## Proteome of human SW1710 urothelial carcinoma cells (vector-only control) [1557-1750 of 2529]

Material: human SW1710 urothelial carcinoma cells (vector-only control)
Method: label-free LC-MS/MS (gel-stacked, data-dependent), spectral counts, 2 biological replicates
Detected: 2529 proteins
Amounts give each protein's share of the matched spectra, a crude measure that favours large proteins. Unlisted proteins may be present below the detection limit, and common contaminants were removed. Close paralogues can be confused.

{"Rank": 1557, "Gene": "SCP2", "Protein name": "Sterol carrier protein 2", "Share (%)": 0.017, "Detected in": "2/2"}
{"Rank": 1558, "Gene": "RAB8A", "Protein name": "Ras-related protein Rab-8A", "Share (%)": 0.017, "Detected in": "2/2"}
{"Rank": 1559, "Gene": "RAB1B", "Protein name": "Ras-related protein Rab-1B", "Share (%)": 0.017, "Detected in": "2/2"}
{"Rank": 1560, "Gene": "MRPL19", "Protein name": "Large ribosomal subunit protein bL19m", "Share (%)": 0.017, "Detected in": "2/2"}
{"Rank": 1561, "Gene": "TUBA4A", "Protein name": "Tubulin alpha-4A chain", "Share (%)": 0.017, "Detected in": "2/2"}
{"Rank": 1562, "Gene": "GRHPR", "Protein name": "Glyoxylate reductase/hydroxypyruvate reductase", "Share (%)": 0.017, "Detected in": "2/2"}
{"Rank": 1563, "Gene": "DDX19A", "Protein name": "ATP-dependent RNA helicase DDX19A", "Share (%)": 0.017, "Detected in": "2/2"}
{"Rank": 1564, "Gene": "DBNL", "Protein name": "Drebrin-like protein", "Share (%)": 0.017, "Detected in": "2/2"}
{"Rank": 1565, "Gene": "EFR3A", "Protein name": "Protein EFR3 homolog A", "Share (%)": 0.014, "Detected in": "1/2"}
{"Rank": 1566, "Gene": "KIRREL1", "Protein name": "Kin of IRRE-like protein 1", "Share (%)": 0.014, "Detected in": "2/2"}
{"Rank": 1567, "Gene": "M6PR", "Protein name": "Cation-dependent mannose-6-phosphate receptor", "Share (%)": 0.014, "Detected in": "2/2"}
{"Rank": 1568, "Gene": "ZYX", "Protein name": "Zyxin", "Share (%)": 0.014, "Detected in": "2/2"}
{"Rank": 1569, "Gene": "SART1", "Protein name": "U4/U6.U5 tri-snRNP-associated protein 1", "Share (%)": 0.014, "Detected in": "2/2"}
{"Rank": 1570, "Gene": "COBLL1", "Protein name": "Cordon-bleu protein-like 1", "Share (%)": 0.014, "Detected in": "2/2"}
{"Rank": 1571, "Gene": "PDCD11", "Protein name": "Protein RRP5 homolog", "Share (%)": 0.014, "Detected in": "2/2"}
{"Rank": 1572, "Gene": "MIA3", "Protein name": "Transport and Golgi organization protein 1 homolog", "Share (%)": 0.014, "Detected in": "2/2"}
{"Rank": 1573, "Gene": "SQSTM1", "Protein name": "Sequestosome-1", "Share (%)": 0.014, "Detected in": "2/2"}
{"Rank": 1574, "Gene": "RCL1", "Protein name": "RNA 3'-terminal phosphate cyclase-like protein", "Share (%)": 0.014, "Detected in": "2/2"}
{"Rank": 1575, "Gene": "SCAF4", "Protein name": "SR-related and CTD-associated factor 4", "Share (%)": 0.014, "Detected in": "2/2"}
{"Rank": 1576, "Gene": "MPST", "Protein name": "3-mercaptopyruvate sulfurtransferase", "Share (%)": 0.014, "Detected in": "2/2"}
{"Rank": 1577, "Gene": "P3H4", "Protein name": "Endoplasmic reticulum protein SC65", "Share (%)": 0.014, "Detected in": "2/2"}
{"Rank": 1578, "Gene": "ASNS", "Protein name": "Asparagine synthetase [glutamine-hydrolyzing]", "Share (%)": 0.014, "Detected in": "2/2"}
{"Rank": 1579, "Gene": "B4GALT1", "Protein name": "Beta-1,4-galactosyltransferase 1", "Share (%)": 0.014, "Detected in": "2/2"}
{"Rank": 1580, "Gene": "ATAD1", "Protein name": "Outer mitochondrial transmembrane helix translocase", "Share (%)": 0.014, "Detected in": "2/2"}
{"Rank": 1581, "Gene": "GLO1", "Protein name": "Lactoylglutathione lyase", "Share (%)": 0.014, "Detected in": "2/2"}
{"Rank": 1582, "Gene": "ALDH16A1", "Protein name": "Aldehyde dehydrogenase family 16 member A1", "Share (%)": 0.014, "Detected in": "2/2"}
{"Rank": 1583, "Gene": "TENM3", "Protein name": "Teneurin-3", "Share (%)": 0.014, "Detected in": "2/2"}
{"Rank": 1584, "Gene": "TNC", "Protein name": "Tenascin", "Share (%)": 0.014, "Detected in": "2/2"}
{"Rank": 1585, "Gene": "PAFAH1B1", "Protein name": "Platelet-activating factor acetylhydrolase IB subunit beta", "Share (%)": 0.014, "Detected in": "2/2"}
{"Rank": 1586, "Gene": "AAK1", "Protein name": "AP2-associated protein kinase 1", "Share (%)": 0.014, "Detected in": "2/2"}
{"Rank": 1587, "Gene": "ARSA", "Protein name": "Arylsulfatase A", "Share (%)": 0.014, "Detected in": "2/2"}
{"Rank": 1588, "Gene": "BLMH", "Protein name": "Bleomycin hydrolase", "Share (%)": 0.014, "Detected in": "2/2"}
{"Rank": 1589, "Gene": "UBLCP1", "Protein name": "Ubiquitin-like domain-containing CTD phosphatase 1", "Share (%)": 0.014, "Detected in": "2/2"}
{"Rank": 1590, "Gene": "NUP62", "Protein name": "Nuclear pore glycoprotein p62", "Share (%)": 0.014, "Detected in": "2/2"}
{"Rank": 1591, "Gene": "CSNK2B", "Protein name": "Casein kinase II subunit beta", "Share (%)": 0.014, "Detected in": "2/2"}
{"Rank": 1592, "Gene": "SIPA1", "Protein name": "Signal-induced proliferation-associated protein 1", "Share (%)": 0.014, "Detected in": "2/2"}
{"Rank": 1593, "Gene": "GIGYF2", "Protein name": "GRB10-interacting GYF protein 2", "Share (%)": 0.014, "Detected in": "2/2"}
{"Rank": 1594, "Gene": "NUCB2", "Protein name": "Nucleobindin-2", "Share (%)": 0.014, "Detected in": "2/2"}
{"Rank": 1595, "Gene": "MRPL46", "Protein name": "Large ribosomal subunit protein mL46", "Share (%)": 0.014, "Detected in": "2/2"}
{"Rank": 1596, "Gene": "F11R", "Protein name": "Junctional adhesion molecule A", "Share (%)": 0.014, "Detected in": "2/2"}
{"Rank": 1597, "Gene": "ARL6IP5", "Protein name": "PRA1 family protein 3", "Share (%)": 0.014, "Detected in": "2/2"}
{"Rank": 1598, "Gene": "CRKL", "Protein name": "Crk-like protein", "Share (%)": 0.014, "Detected in": "2/2"}
{"Rank": 1599, "Gene": "PES1", "Protein name": "Pescadillo homolog", "Share (%)": 0.014, "Detected in": "2/2"}
{"Rank": 1600, "Gene": "MAIP1", "Protein name": "m-AAA protease-interacting protein 1, mitochondrial", "Share (%)": 0.014, "Detected in": "2/2"}
{"Rank": 1601, "Gene": "COPS4", "Protein name": "COP9 signalosome complex subunit 4", "Share (%)": 0.014, "Detected in": "2/2"}
{"Rank": 1602, "Gene": "MIPEP", "Protein name": "Mitochondrial intermediate peptidase", "Share (%)": 0.014, "Detected in": "2/2"}
{"Rank": 1603, "Gene": "RPS6", "Protein name": "Small ribosomal subunit protein eS6", "Share (%)": 0.014, "Detected in": "2/2"}
{"Rank": 1604, "Gene": "AUH", "Protein name": "Methylglutaconyl-CoA hydratase, mitochondrial", "Share (%)": 0.014, "Detected in": "2/2"}
{"Rank": 1605, "Gene": "STK26", "Protein name": "Serine/threonine-protein kinase 26", "Share (%)": 0.014, "Detected in": "2/2"}
{"Rank": 1606, "Gene": "ACOT8", "Protein name": "Acyl-coenzyme A thioesterase 8", "Share (%)": 0.014, "Detected in": "2/2"}
{"Rank": 1607, "Gene": "TPBG", "Protein name": "Trophoblast glycoprotein", "Share (%)": 0.014, "Detected in": "2/2"}
{"Rank": 1608, "Gene": "PHLDB1", "Protein name": "Pleckstrin homology-like domain family B member 1", "Share (%)": 0.014, "Detected in": "2/2"}
{"Rank": 1609, "Gene": "RPS26", "Protein name": "Small ribosomal subunit protein eS26", "Share (%)": 0.014, "Detected in": "2/2"}
{"Rank": 1610, "Gene": "USP24", "Protein name": "Ubiquitin carboxyl-terminal hydrolase 24", "Share (%)": 0.014, "Detected in": "2/2"}
{"Rank": 1611, "Gene": "RCN2", "Protein name": "Reticulocalbin-2", "Share (%)": 0.014, "Detected in": "2/2"}
{"Rank": 1612, "Gene": "NAA25", "Protein name": "N-alpha-acetyltransferase 25, NatB auxiliary subunit", "Share (%)": 0.014, "Detected in": "2/2"}
{"Rank": 1613, "Gene": "KPNA1", "Protein name": "Importin subunit alpha-5", "Share (%)": 0.014, "Detected in": "2/2"}
{"Rank": 1614, "Gene": "DHRS7", "Protein name": "Dehydrogenase/reductase SDR family member 7", "Share (%)": 0.014, "Detected in": "2/2"}
{"Rank": 1615, "Gene": "PHF5A", "Protein name": "PHD finger-like domain-containing protein 5A", "Share (%)": 0.014, "Detected in": "2/2"}
{"Rank": 1616, "Gene": "C2CD5", "Protein name": "C2 domain-containing protein 5", "Share (%)": 0.014, "Detected in": "2/2"}
{"Rank": 1617, "Gene": "DPM1", "Protein name": "Dolichol-phosphate mannosyltransferase subunit 1", "Share (%)": 0.014, "Detected in": "2/2"}
{"Rank": 1618, "Gene": "CDC23", "Protein name": "Cell division cycle protein 23 homolog", "Share (%)": 0.014, "Detected in": "2/2"}
{"Rank": 1619, "Gene": "PLXDC2", "Protein name": "Plexin domain-containing protein 2", "Share (%)": 0.014, "Detected in": "2/2"}
{"Rank": 1620, "Gene": "PRKACA", "Protein name": "cAMP-dependent protein kinase catalytic subunit alpha", "Share (%)": 0.014, "Detected in": "2/2"}
{"Rank": 1621, "Gene": "EXOSC9", "Protein name": "Exosome complex component RRP45", "Share (%)": 0.014, "Detected in": "2/2"}
{"Rank": 1622, "Gene": "LSM7", "Protein name": "U6 snRNA-associated Sm-like protein LSm7", "Share (%)": 0.014, "Detected in": "2/2"}
{"Rank": 1623, "Gene": "RAC1", "Protein name": "Ras-related C3 botulinum toxin substrate 1", "Share (%)": 0.014, "Detected in": "2/2"}
{"Rank": 1624, "Gene": "SAMD4B", "Protein name": "Protein Smaug homolog 2", "Share (%)": 0.014, "Detected in": "2/2"}
{"Rank": 1625, "Gene": "RBM12", "Protein name": "RNA-binding protein 12", "Share (%)": 0.014, "Detected in": "2/2"}
{"Rank": 1626, "Gene": "NFS1", "Protein name": "Cysteine desulfurase", "Share (%)": 0.014, "Detected in": "2/2"}
{"Rank": 1627, "Gene": "ISOC2", "Protein name": "Isochorismatase domain-containing protein 2", "Share (%)": 0.014, "Detected in": "2/2"}
{"Rank": 1628, "Gene": "BCAP31", "Protein name": "B-cell receptor-associated protein 31", "Share (%)": 0.014, "Detected in": "2/2"}
{"Rank": 1629, "Gene": "RFC3", "Protein name": "Replication factor C subunit 3", "Share (%)": 0.014, "Detected in": "2/2"}
{"Rank": 1630, "Gene": "DNAJC9", "Protein name": "DnaJ homolog subfamily C member 9", "Share (%)": 0.014, "Detected in": "2/2"}
{"Rank": 1631, "Gene": "RPA2", "Protein name": "Replication protein A 32 kDa subunit", "Share (%)": 0.014, "Detected in": "2/2"}
{"Rank": 1632, "Gene": "GATAD2B", "Protein name": "Transcriptional repressor p66-beta", "Share (%)": 0.014, "Detected in": "2/2"}
{"Rank": 1633, "Gene": "FNDC3A", "Protein name": "Fibronectin type-III domain-containing protein 3A", "Share (%)": 0.014, "Detected in": "2/2"}
{"Rank": 1634, "Gene": "SUGP2", "Protein name": "SURP and G-patch domain-containing protein 2", "Share (%)": 0.014, "Detected in": "2/2"}
{"Rank": 1635, "Gene": "VPS50", "Protein name": "Syndetin", "Share (%)": 0.014, "Detected in": "2/2"}
{"Rank": 1636, "Gene": "AFG2A", "Protein name": "ATPase family gene 2 protein homolog A", "Share (%)": 0.014, "Detected in": "2/2"}
{"Rank": 1637, "Gene": "GNAQ", "Protein name": "Guanine nucleotide-binding protein G(q) subunit alpha", "Share (%)": 0.014, "Detected in": "2/2"}
{"Rank": 1638, "Gene": "STAG1", "Protein name": "Cohesin subunit SA-1", "Share (%)": 0.014, "Detected in": "2/2"}
{"Rank": 1639, "Gene": "PIGS", "Protein name": "GPI-anchor transamidase component PIGS", "Share (%)": 0.014, "Detected in": "2/2"}
{"Rank": 1640, "Gene": "SYPL1", "Protein name": "Synaptophysin-like protein 1", "Share (%)": 0.014, "Detected in": "2/2"}
{"Rank": 1641, "Gene": "CIAPIN1", "Protein name": "Anamorsin", "Share (%)": 0.014, "Detected in": "2/2"}
{"Rank": 1642, "Gene": "ABHD14B", "Protein name": "Putative protein-lysine deacylase ABHD14B", "Share (%)": 0.014, "Detected in": "2/2"}
{"Rank": 1643, "Gene": "DHODH", "Protein name": "Dihydroorotate dehydrogenase (quinone), mitochondrial", "Share (%)": 0.014, "Detected in": "2/2"}
{"Rank": 1644, "Gene": "NUP107", "Protein name": "Nuclear pore complex protein Nup107", "Share (%)": 0.014, "Detected in": "2/2"}
{"Rank": 1645, "Gene": "SNX9", "Protein name": "Sorting nexin-9", "Share (%)": 0.014, "Detected in": "2/2"}
{"Rank": 1646, "Gene": "ITPA", "Protein name": "Inosine triphosphate pyrophosphatase", "Share (%)": 0.014, "Detected in": "2/2"}
{"Rank": 1647, "Gene": "RAP1GDS1", "Protein name": "Rap1 GTPase-GDP dissociation stimulator 1", "Share (%)": 0.014, "Detected in": "2/2"}
{"Rank": 1648, "Gene": "VAC14", "Protein name": "Protein VAC14 homolog", "Share (%)": 0.014, "Detected in": "2/2"}
{"Rank": 1649, "Gene": "DNAJC11", "Protein name": "DnaJ homolog subfamily C member 11", "Share (%)": 0.014, "Detected in": "2/2"}
{"Rank": 1650, "Gene": "BRIX1", "Protein name": "Ribosome biogenesis protein BRX1 homolog", "Share (%)": 0.014, "Detected in": "2/2"}
{"Rank": 1651, "Gene": "POP1", "Protein name": "Ribonucleases P/MRP protein subunit POP1", "Share (%)": 0.014, "Detected in": "2/2"}
{"Rank": 1652, "Gene": "B2M", "Protein name": "Beta-2-microglobulin", "Share (%)": 0.014, "Detected in": "2/2"}
{"Rank": 1653, "Gene": "NDUFA11", "Protein name": "NADH dehydrogenase [ubiquinone] 1 alpha subcomplex subunit 11", "Share (%)": 0.014, "Detected in": "2/2"}
{"Rank": 1654, "Gene": "ATP6V1H", "Protein name": "V-type proton ATPase subunit H", "Share (%)": 0.014, "Detected in": "2/2"}
{"Rank": 1655, "Gene": "DPP9", "Protein name": "Dipeptidyl peptidase 9", "Share (%)": 0.014, "Detected in": "2/2"}
{"Rank": 1656, "Gene": "CKAP5", "Protein name": "Cytoskeleton-associated protein 5", "Share (%)": 0.014, "Detected in": "2/2"}
{"Rank": 1657, "Gene": "ARHGEF11", "Protein name": "Rho guanine nucleotide exchange factor 11", "Share (%)": 0.014, "Detected in": "2/2"}
{"Rank": 1658, "Gene": "AUP1", "Protein name": "Lipid droplet-regulating VLDL assembly factor AUP1", "Share (%)": 0.014, "Detected in": "2/2"}
{"Rank": 1659, "Gene": "PGM2L1", "Protein name": "Glucose 1,6-bisphosphate synthase", "Share (%)": 0.014, "Detected in": "2/2"}
{"Rank": 1660, "Gene": "RELA", "Protein name": "Transcription factor p65", "Share (%)": 0.014, "Detected in": "2/2"}
{"Rank": 1661, "Gene": "SEPTIN8", "Protein name": "Septin-8", "Share (%)": 0.014, "Detected in": "2/2"}
{"Rank": 1662, "Gene": "MGLL", "Protein name": "Monoglyceride lipase", "Share (%)": 0.014, "Detected in": "2/2"}
{"Rank": 1663, "Gene": "ELP3", "Protein name": "Elongator complex protein 3", "Share (%)": 0.014, "Detected in": "2/2"}
{"Rank": 1664, "Gene": "COL7A1", "Protein name": "Collagen alpha-1(VII) chain", "Share (%)": 0.014, "Detected in": "2/2"}
{"Rank": 1665, "Gene": "ABCB8", "Protein name": "Mitochondrial potassium channel ATP-binding subunit", "Share (%)": 0.014, "Detected in": "2/2"}
{"Rank": 1666, "Gene": "KNTC1", "Protein name": "Kinetochore-associated protein 1", "Share (%)": 0.014, "Detected in": "2/2"}
{"Rank": 1667, "Gene": "ME1", "Protein name": "NADP-dependent malic enzyme", "Share (%)": 0.014, "Detected in": "2/2"}
{"Rank": 1668, "Gene": "CMAS", "Protein name": "N-acylneuraminate cytidylyltransferase", "Share (%)": 0.014, "Detected in": "2/2"}
{"Rank": 1669, "Gene": "LARP4B", "Protein name": "La-related protein 4B", "Share (%)": 0.014, "Detected in": "2/2"}
{"Rank": 1670, "Gene": "EIF4H", "Protein name": "Eukaryotic translation initiation factor 4H", "Share (%)": 0.014, "Detected in": "2/2"}
{"Rank": 1671, "Gene": "TOR1A", "Protein name": "Torsin-1A", "Share (%)": 0.014, "Detected in": "2/2"}
{"Rank": 1672, "Gene": "PI4K2A", "Protein name": "Phosphatidylinositol 4-kinase type 2-alpha", "Share (%)": 0.014, "Detected in": "2/2"}
{"Rank": 1673, "Gene": "VAV2", "Protein name": "Guanine nucleotide exchange factor VAV2", "Share (%)": 0.014, "Detected in": "2/2"}
{"Rank": 1674, "Gene": "MCTS1", "Protein name": "Malignant T-cell-amplified sequence 1", "Share (%)": 0.014, "Detected in": "2/2"}
{"Rank": 1675, "Gene": "TTN", "Protein name": "Titin", "Share (%)": 0.014, "Detected in": "2/2"}
{"Rank": 1676, "Gene": "WAPL", "Protein name": "Wings apart-like protein homolog", "Share (%)": 0.014, "Detected in": "2/2"}
{"Rank": 1677, "Gene": "ZC3H4", "Protein name": "Zinc finger CCCH domain-containing protein 4", "Share (%)": 0.014, "Detected in": "2/2"}
{"Rank": 1678, "Gene": "STAT2", "Protein name": "Signal transducer and activator of transcription 2", "Share (%)": 0.014, "Detected in": "2/2"}
{"Rank": 1679, "Gene": "ABCF3", "Protein name": "ATP-binding cassette sub-family F member 3", "Share (%)": 0.014, "Detected in": "2/2"}
{"Rank": 1680, "Gene": "SDR39U1", "Protein name": "Epimerase family protein SDR39U1", "Share (%)": 0.014, "Detected in": "2/2"}
{"Rank": 1681, "Gene": "DST", "Protein name": "Dystonin", "Share (%)": 0.014, "Detected in": "2/2"}
{"Rank": 1682, "Gene": "NDUFA6", "Protein name": "NADH dehydrogenase [ubiquinone] 1 alpha subcomplex subunit 6", "Share (%)": 0.014, "Detected in": "2/2"}
{"Rank": 1683, "Gene": "EIF5", "Protein name": "Eukaryotic translation initiation factor 5", "Share (%)": 0.014, "Detected in": "2/2"}
{"Rank": 1684, "Gene": "PCCA", "Protein name": "Propionyl-CoA carboxylase alpha chain, mitochondrial", "Share (%)": 0.014, "Detected in": "2/2"}
{"Rank": 1685, "Gene": "MED15", "Protein name": "Mediator of RNA polymerase II transcription subunit 15", "Share (%)": 0.014, "Detected in": "2/2"}
{"Rank": 1686, "Gene": "PALM2AKAP2", "Protein name": "PALM2-AKAP2 fusion protein", "Share (%)": 0.014, "Detected in": "2/2"}
{"Rank": 1687, "Gene": "PIGK", "Protein name": "GPI-anchor transamidase", "Share (%)": 0.014, "Detected in": "2/2"}
{"Rank": 1688, "Gene": "COPS2", "Protein name": "COP9 signalosome complex subunit 2", "Share (%)": 0.014, "Detected in": "2/2"}
{"Rank": 1689, "Gene": "PMVK", "Protein name": "Phosphomevalonate kinase", "Share (%)": 0.014, "Detected in": "2/2"}
{"Rank": 1690, "Gene": "CLU", "Protein name": "Clusterin", "Share (%)": 0.014, "Detected in": "2/2"}
{"Rank": 1691, "Gene": "GUF1", "Protein name": "Translation factor GUF1, mitochondrial", "Share (%)": 0.014, "Detected in": "2/2"}
{"Rank": 1692, "Gene": "NUP50", "Protein name": "Nuclear pore complex protein Nup50", "Share (%)": 0.014, "Detected in": "2/2"}
{"Rank": 1693, "Gene": "ELAC2", "Protein name": "Zinc phosphodiesterase ELAC protein 2", "Share (%)": 0.014, "Detected in": "2/2"}
{"Rank": 1694, "Gene": "PPID", "Protein name": "Peptidyl-prolyl cis-trans isomerase D", "Share (%)": 0.014, "Detected in": "2/2"}
{"Rank": 1695, "Gene": "PSPH", "Protein name": "Phosphoserine phosphatase", "Share (%)": 0.014, "Detected in": "2/2"}
{"Rank": 1696, "Gene": "CLIP1", "Protein name": "CAP-Gly domain-containing linker protein 1", "Share (%)": 0.014, "Detected in": "2/2"}
{"Rank": 1697, "Gene": "RAB3GAP1", "Protein name": "Rab3 GTPase-activating protein catalytic subunit", "Share (%)": 0.014, "Detected in": "2/2"}
{"Rank": 1698, "Gene": "EXOSC10", "Protein name": "Exosome complex component 10", "Share (%)": 0.014, "Detected in": "2/2"}
{"Rank": 1699, "Gene": "INTS3", "Protein name": "Integrator complex subunit 3", "Share (%)": 0.014, "Detected in": "2/2"}
{"Rank": 1700, "Gene": "HLA-B", "Protein name": "HLA class I histocompatibility antigen, B alpha chain", "Share (%)": 0.014, "Detected in": "2/2"}
{"Rank": 1701, "Gene": "GTF2H1", "Protein name": "General transcription factor IIH subunit 1", "Share (%)": 0.014, "Detected in": "2/2"}
{"Rank": 1702, "Gene": "APOOL", "Protein name": "MICOS complex subunit MIC27", "Share (%)": 0.014, "Detected in": "2/2"}
{"Rank": 1703, "Gene": "POFUT2", "Protein name": "GDP-fucose protein O-fucosyltransferase 2", "Share (%)": 0.014, "Detected in": "2/2"}
{"Rank": 1704, "Gene": "MAD1L1", "Protein name": "Mitotic spindle assembly checkpoint protein MAD1", "Share (%)": 0.014, "Detected in": "2/2"}
{"Rank": 1705, "Gene": "CNOT9", "Protein name": "CCR4-NOT transcription complex subunit 9", "Share (%)": 0.014, "Detected in": "2/2"}
{"Rank": 1706, "Gene": "MPP1", "Protein name": "55 kDa erythrocyte membrane protein", "Share (%)": 0.014, "Detected in": "2/2"}
{"Rank": 1707, "Gene": "FAM114A1", "Protein name": "Protein NOXP20", "Share (%)": 0.014, "Detected in": "2/2"}
{"Rank": 1708, "Gene": "DCTN3", "Protein name": "Dynactin subunit 3", "Share (%)": 0.014, "Detected in": "2/2"}
{"Rank": 1709, "Gene": "DTX3L", "Protein name": "E3 ubiquitin-protein ligase DTX3L", "Share (%)": 0.014, "Detected in": "2/2"}
{"Rank": 1710, "Gene": "QNG1", "Protein name": "Queuosine 5'-phosphate N-glycosylase/hydrolase", "Share (%)": 0.014, "Detected in": "2/2"}
{"Rank": 1711, "Gene": "ANP32B", "Protein name": "Acidic leucine-rich nuclear phosphoprotein 32 family member B", "Share (%)": 0.014, "Detected in": "2/2"}
{"Rank": 1712, "Gene": "SNRPGP15", "Protein name": "Putative small nuclear ribonucleoprotein G-like protein 15", "Share (%)": 0.014, "Detected in": "2/2"}
{"Rank": 1713, "Gene": "TRIM33", "Protein name": "E3 ubiquitin-protein ligase TRIM33", "Share (%)": 0.014, "Detected in": "2/2"}
{"Rank": 1714, "Gene": "TOMM22", "Protein name": "Mitochondrial import receptor subunit TOM22 homolog", "Share (%)": 0.014, "Detected in": "2/2"}
{"Rank": 1715, "Gene": "FIS1", "Protein name": "Mitochondrial fission 1 protein", "Share (%)": 0.014, "Detected in": "2/2"}
{"Rank": 1716, "Gene": "RRP1", "Protein name": "Ribosomal RNA processing protein 1 homolog A", "Share (%)": 0.014, "Detected in": "2/2"}
{"Rank": 1717, "Gene": "RIDA", "Protein name": "2-iminobutanoate/2-iminopropanoate deaminase", "Share (%)": 0.014, "Detected in": "2/2"}
{"Rank": 1718, "Gene": "COPS7B", "Protein name": "COP9 signalosome complex subunit 7b", "Share (%)": 0.014, "Detected in": "2/2"}
{"Rank": 1719, "Gene": "TXNDC12", "Protein name": "Thioredoxin domain-containing protein 12", "Share (%)": 0.014, "Detected in": "2/2"}
{"Rank": 1720, "Gene": "ATPAF1", "Protein name": "ATP synthase mitochondrial F1 complex assembly factor 1", "Share (%)": 0.014, "Detected in": "2/2"}
{"Rank": 1721, "Gene": "CPT1A", "Protein name": "Carnitine O-palmitoyltransferase 1, liver isoform", "Share (%)": 0.014, "Detected in": "2/2"}
{"Rank": 1722, "Gene": "IDH3A", "Protein name": "Isocitrate dehydrogenase [NAD] subunit alpha, mitochondrial", "Share (%)": 0.014, "Detected in": "2/2"}
{"Rank": 1723, "Gene": "MRPS2", "Protein name": "Small ribosomal subunit protein uS2m", "Share (%)": 0.014, "Detected in": "2/2"}
{"Rank": 1724, "Gene": "PYCR1", "Protein name": "Pyrroline-5-carboxylate reductase 1, mitochondrial", "Share (%)": 0.014, "Detected in": "2/2"}
{"Rank": 1725, "Gene": "DAD1", "Protein name": "Dolichyl-diphosphooligosaccharide--protein glycosyltransferase subunit DAD1", "Share (%)": 0.014, "Detected in": "2/2"}
{"Rank": 1726, "Gene": "NAGA", "Protein name": "Alpha-N-acetylgalactosaminidase", "Share (%)": 0.014, "Detected in": "2/2"}
{"Rank": 1727, "Gene": "UFD1", "Protein name": "Ubiquitin recognition factor in ER-associated degradation protein 1", "Share (%)": 0.014, "Detected in": "2/2"}
{"Rank": 1728, "Gene": "ATP6V0A2", "Protein name": "V-type proton ATPase 116 kDa subunit a 2", "Share (%)": 0.014, "Detected in": "2/2"}
{"Rank": 1729, "Gene": "EXOSC4", "Protein name": "Exosome complex component RRP41", "Share (%)": 0.014, "Detected in": "2/2"}
{"Rank": 1730, "Gene": "TUBB4A", "Protein name": "Tubulin beta-4A chain", "Share (%)": 0.014, "Detected in": "2/2"}
{"Rank": 1731, "Gene": "GGCX", "Protein name": "Vitamin K-dependent gamma-carboxylase", "Share (%)": 0.014, "Detected in": "2/2"}
{"Rank": 1732, "Gene": "MRPL40", "Protein name": "Large ribosomal subunit protein mL40", "Share (%)": 0.014, "Detected in": "2/2"}
{"Rank": 1733, "Gene": "RRAS2", "Protein name": "Ras-related protein R-Ras2", "Share (%)": 0.014, "Detected in": "2/2"}
{"Rank": 1734, "Gene": "ARPC3", "Protein name": "Actin-related protein 2/3 complex subunit 3", "Share (%)": 0.014, "Detected in": "2/2"}
{"Rank": 1735, "Gene": "SCAMP2", "Protein name": "Secretory carrier-associated membrane protein 2", "Share (%)": 0.014, "Detected in": "2/2"}
{"Rank": 1736, "Gene": "RING1", "Protein name": "E3 ubiquitin-protein ligase RING1", "Share (%)": 0.014, "Detected in": "2/2"}
{"Rank": 1737, "Gene": "LACTB2", "Protein name": "Endoribonuclease LACTB2", "Share (%)": 0.014, "Detected in": "2/2"}
{"Rank": 1738, "Gene": "BUD31", "Protein name": "Protein BUD31 homolog", "Share (%)": 0.014, "Detected in": "2/2"}
{"Rank": 1739, "Gene": "PCYT1A", "Protein name": "Choline-phosphate cytidylyltransferase A", "Share (%)": 0.014, "Detected in": "2/2"}
{"Rank": 1740, "Gene": "SLC2A1", "Protein name": "Solute carrier family 2, facilitated glucose transporter member 1", "Share (%)": 0.014, "Detected in": "2/2"}
{"Rank": 1741, "Gene": "NGDN", "Protein name": "Neuroguidin", "Share (%)": 0.014, "Detected in": "2/2"}
{"Rank": 1742, "Gene": "LSM12", "Protein name": "Protein LSM12", "Share (%)": 0.014, "Detected in": "2/2"}
{"Rank": 1743, "Gene": "RCOR1", "Protein name": "REST corepressor 1", "Share (%)": 0.014, "Detected in": "2/2"}
{"Rank": 1744, "Gene": "VIRMA", "Protein name": "Protein virilizer homolog", "Share (%)": 0.014, "Detected in": "2/2"}
{"Rank": 1745, "Gene": "NDUFA5", "Protein name": "NADH dehydrogenase [ubiquinone] 1 alpha subcomplex subunit 5", "Share (%)": 0.014, "Detected in": "2/2"}
{"Rank": 1746, "Gene": "CTPS1", "Protein name": "CTP synthase 1", "Share (%)": 0.014, "Detected in": "2/2"}
{"Rank": 1747, "Gene": "ADRM1", "Protein name": "Proteasomal ubiquitin receptor ADRM1", "Share (%)": 0.014, "Detected in": "2/2"}
{"Rank": 1748, "Gene": "FAHD1", "Protein name": "Oxaloacetate tautomerase FAHD1, mitochondrial", "Share (%)": 0.014, "Detected in": "2/2"}
{"Rank": 1749, "Gene": "MRPL12", "Protein name": "Large ribosomal subunit protein bL12m", "Share (%)": 0.014, "Detected in": "2/2"}
{"Rank": 1750, "Gene": "ILKAP", "Protein name": "Integrin-linked kinase-associated serine/threonine phosphatase 2C", "Share (%)": 0.014, "Detected in": "2/2"}